== Glutathione transferase (gstm3) in Danio rerio ==

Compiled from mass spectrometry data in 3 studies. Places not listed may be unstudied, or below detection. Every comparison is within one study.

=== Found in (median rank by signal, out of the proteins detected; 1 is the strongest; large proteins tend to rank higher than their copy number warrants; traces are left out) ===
  embryo — #1500 of 7700 (1 study)
  larva — #2100 of 6000 (1 study)
  larval trunk — #2500 of 5700 (1 study)